# Homo sapiens SH2D3A – SH2 domain-containing protein 3A [Q9BRG2]

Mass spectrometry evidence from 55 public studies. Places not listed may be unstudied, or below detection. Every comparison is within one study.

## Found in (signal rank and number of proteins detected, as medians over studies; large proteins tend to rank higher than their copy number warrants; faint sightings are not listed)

- KM12C cells — #1100 of 6800 (1 study)
- KM12SM cells — #1100 of 6700 (1 study)
- NCI-H292 cells — #1900 of 6000 (1 study)
- bronchial epithelial cells (Homo sapiens with Severe acute respiratory syndrome coronavirus 2) — #2400 of 5400 (1 study)
- bronchial epithelial cells (Homo sapiens with Severe acute respiratory syndrome-related coronavirus) — #2400 of 5400 (1 study)
- EBC-1 cells — #2900 of 7100 (1 study)
- colorectal tumor — #3500 of 10000 (1 study)
- bronchial epithelial cells — #2600 of 5500 (1 study)
- SW620 cells — #3200 of 7300 (2 studies, 990 to 5400)
- pancreatic islets — #2600 of 4700 (1 study)
- SW480 cells — #3400 of 7700 (2 studies, 1000 to 5800)
- jejunal enteroids — #3300 of 6700 (1 study)
- intestinal organoid monolayers (Homo sapiens with microbial community) — #3400 of 6300 (1 study)
- OECM-1 cells — #3500 of 6700 (1 study)
- jejunal enterocytes — #3400 of 6200 (1 study)
- cultured breast cell line — #3700 of 6900 (1 study)
- pancreatic cancer cells — #3700 of 6300 (1 study)
- HCT116 cells — #4400 of 8700 (3 studies, 4300 to 5000)
- OE33 cells — #3500 of 5500 (1 study)
- jejunal mucosa — #4000 of 6400 (1 study)
- organotypic epidermis — #4100 of 6700 (1 study)
- blastocyst — #3900 of 5800 (1 study)
- LS180 cells — #5600 of 11000 (1 study)
- MDA-MB-468 cells — #5600 of 11000 (1 study)
- HaCaT cells — #4900 of 8400 (1 study)
- skin organoid epidermis — #4600 of 7100 (1 study)
- H441 cells — #4800 of 7700 (2 studies, 4800 to 4900)
- LS1034 cells — #5000 of 7900 (1 study)
- colon organoids — #4700 of 6800 (1 study)
- SK-N-BE(2) cells — #4900 of 7600 (1 study)
- A431 cells — #5400 of 7900 (1 study)
- BT-20 cells — #5500 of 8100 (1 study)
- SNU-C5 cells (Homo sapiens with Escherichia coli) — #5800 of 9100 (1 study)
- DLD-1 cells — #5900 of 9300 (2 studies, 5400 to 6400)
- SNU-C5 cells — #5500 of 8000 (1 study)
- cultured cancer cells — #5700 of 8300 (1 study)
- induced pluripotent stem cells — #6300 of 9600 (1 study)
- embryoid bodies — #6600 of 9500 (1 study)

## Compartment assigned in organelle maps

- cytosol — NCI-H2009 cells

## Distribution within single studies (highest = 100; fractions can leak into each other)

- pancreas cancer cell lines 100, large intestine cancer cell lines 92, upper aerodigestive tract cancer cell lines 75, endometrium cancer cell lines 72, down to thyroid cancer cells 9
- HCC1954 cells 100, HCC1937 cells 94, HCC70 cells 94, SK-BR-3 cells 72, down to BT-549 cells 51
- BT-20 cells 100, HCC1143 cells 82, HCC1419 cells 82, T47D cells 76, down to CAL-51 cells 48

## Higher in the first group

- human A549-ACE2 cells; SARS-CoV-2 infection (24 h) vs uninfected: 1.4-fold (n=2)
- human Calu-3 cells; SARS-CoV-2 infection (24 h) vs mock: 1.6-fold (n=3)
- human HCT116 colorectal cancer cells; BRG1 knockout after 8 months vs early time point: 1.4-fold (n=2)
- human HCT116 cells with auxin-inducible degron-tagged UPF1; auxin-induced UPF1 depletion (12 h) vs DMSO: 1.5-fold (n=3)
- human HCT116 cells with auxin-inducible degron-tagged UPF1; auxin-induced UPF1 depletion (15 h) vs DMSO: 1.7-fold (n=5)
- human HCT116 cells with auxin-inducible degron-tagged UPF1; auxin-induced UPF1 depletion (24 h) vs DMSO: 2.2-fold (n=4)
- human iPSC-derived cardiomyocytes; day 60 vs day 5 of maturation, wild type: 6.1-fold (n=3)
- human induced pluripotent stem cells differentiated into keratinocytes in culture; day 17 of differentiation vs day 0: 4.1-fold (n=5)
- human jejunal enteroids derived from adult stem cells; apical-out suspension culture vs Matrigel culture, both in differentiation medium for 6 days: 3.6-fold (n=4)
- human MCF7 breast cancer cells; long-term estrogen-deprived (LTED) vs parental, both serum-starved and unstimulated: 2.6-fold (n=3)
- human MCF7 breast cancer cells; tamoxifen-resistant (TAMR) vs parental, both serum-starved and unstimulated: 1.9-fold (n=3)
- human MDA-MB-231 breast cancer cells; palbociclib (7 days) vs DMSO, in serum-containing medium: 1.8-fold (n=2)
- human MDA-MB-231 breast cancer cells; palbociclib (7 days) vs DMSO, serum-free medium for the last 24 h: 1.6-fold (n=3)

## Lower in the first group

- human 22Rv1 prostate cancer cells vs human RWPE-1 benign prostate epithelial cells; 22Rv1 prostate cancer cells vs benign RWPE-1 cells, both in MEM: quantified only in RWPE-1 MEM (n=3)
- human HCC827 lung adenocarcinoma cells; gefitinib-resistant HCC827/GR vs parental HCC827: 3.7-fold (n=3)
- lysosomes isolated by Lyso-IP from human K562 CRISPRi cells (total lysosomal extract); ATP6V1E1 knockdown vs non-targeting control: 2.6-fold (n=3)
- human LNCaP prostate cancer cells vs human RWPE-1 benign prostate epithelial cells; LNCaP prostate cancer cells vs benign RWPE-1 cells, both in MEM: quantified only in RWPE-1 MEM (n=3)
- human MCF-7 breast cancer cells FACS-sorted from 3D spheroids; co-culture with neural progenitor cells vs spheroids alone: 1.4-fold (n=4)
- human MCF7 breast cancer cells; STARD7 shRNA knockdown vs control shRNA: 2.1-fold (n=3)
- human PaTu-8902 pancreatic cancer cells; 5 uM brequinar (24 h) vs DMSO: 1.4-fold (n=3)
- human PaTu-8902 pancreatic cancer cells; 500 nM brequinar (7 days) vs DMSO: 1.4-fold (n=3)
- human PaTu-8902 pancreatic cancer cells; 5 uM brequinar (7 days) vs DMSO: 1.7-fold (n=3)
- human PC3 prostate cancer cells vs human RWPE-1 benign prostate epithelial cells; PC3 prostate cancer cells vs benign RWPE-1 cells, both in MEM: 3.6-fold (n=3)

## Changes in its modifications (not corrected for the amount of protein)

- S123 phosphorylation (Q9BRG2): human OVCAR5 ovarian cancer cells; cisplatin for 24 h vs untreated, V5 control cells: 1.9-fold lower (n=4)
- S123 phosphorylation (Q9BRG2): human OVCAR5 ovarian cancer cells; cisplatin for 24 h vs untreated, V5-CT45 cells: 2.1-fold lower (n=4)
- S125 phosphorylation (Q9BRG2): human ACHN kidney cancer cells with RICTOR shRNA vs human ACHN kidney cancer cells with scrambled shRNA; RICTOR shRNA vs scrambled shRNA, both not irradiated: 6.3-fold higher (n=4)
- S125 phosphorylation (Q9BRG2): human pluripotent stem cells differentiating into cerebral organoids; 4 days vs 0 min of differentiation: 1.5-fold lower (n=4)
- S125 phosphorylation (Q9BRG2): human pluripotent stem cells differentiating into cerebral organoids; 8 days vs 0 min of differentiation: 1.7-fold lower (n=4)
- S125 phosphorylation (Q9BRG2): orthotopic xenograft tumours of human HPAF-II pancreatic cancer cells in NSG mice; ETC-159 (56 h) vs vehicle: 1.5-fold higher (n=5)
- S145 phosphorylation (Q9BRG2): human BL-2 Burkitt lymphoma cells; 30 min anti-IgM stimulation vs unstimulated, both with DMSO solvent: 1.6-fold higher (n=2)
- S145 phosphorylation (Q9BRG2): human DLD-1 cells; 10% serum (10 min) vs untreated: 260-fold higher (n=4)
- S145 phosphorylation (Q9BRG2): human OE19 oesophageal adenocarcinoma cells; lapatinib (24 h) vs DMSO: 2.5-fold lower (n=3)
- S180 phosphorylation (Q9BRG2): human OVCAR5 ovarian cancer cells; cisplatin for 24 h vs untreated, V5-CT45 cells: 1.7-fold lower (n=4)
- S180 phosphorylation (Q9BRG2): human pluripotent stem cells differentiating into cerebral organoids; 4 days vs 0 min of differentiation: 1.6-fold lower (n=4)
- S180 phosphorylation (Q9BRG2): human pluripotent stem cells differentiating into cerebral organoids; 8 days vs 0 min of differentiation: 1.7-fold lower (n=4)
- S197 phosphorylation (Q9BRG2): human DLD-1 cells; 10% serum (10 min) vs untreated: 24-fold higher (n=4)
- S197 phosphorylation (Q9BRG2): human ML-1 cells; 10% serum (10 min) vs untreated: 1.8-fold lower (n=4)
- S201 phosphorylation (Q9BRG2): human BL-2 Burkitt lymphoma cells; 30 min anti-IgM stimulation vs unstimulated, both with DMSO solvent: 1.3-fold lower (n=2)
- S201 phosphorylation (Q9BRG2): human pluripotent stem cells differentiating into cerebral organoids; 4 days vs 0 min of differentiation: 2.1-fold lower (n=4)
- S201 phosphorylation (Q9BRG2): human pluripotent stem cells differentiating into cerebral organoids; 8 days vs 0 min of differentiation: 2.2-fold lower (n=4)
- S201 phosphorylation (Q9BRG2): human SU-DHL-4 cells; additional 10% serum (10 min) vs untreated: 31-fold higher (n=4)
- S218 phosphorylation (Q9BRG2): human BT-474 cells; 10% serum (10 min) vs untreated: 1.5-fold lower (n=4)
- S218 phosphorylation (Q9BRG2): human OVCAR5 ovarian cancer cells; cisplatin for 24 h vs untreated, V5 control cells: quantified only in V5 untreated (n=4)
- S218 phosphorylation (Q9BRG2): human OVCAR5 ovarian cancer cells; cisplatin for 24 h vs untreated, V5-CT45 cells: quantified only in CT45 untreated (n=4)
- S547 phosphorylation (Q9BRG2): differentiated human SGBS adipocytes at day 12; 2 µM rosiglitazone vs solvent control: 2.9-fold lower (n=4)
- T128 phosphorylation (Q9BRG2): human pluripotent stem cells differentiating into cerebral organoids; 4 days vs 0 min of differentiation: 2.1-fold lower (n=4)
- T128 phosphorylation (Q9BRG2): human pluripotent stem cells differentiating into cerebral organoids; 8 days vs 0 min of differentiation: 2.1-fold lower (n=4)
- T304 phosphorylation (Q9BRG2): human DLD-1 cells; 10% serum (10 min) vs untreated: 1.6-fold higher (n=4)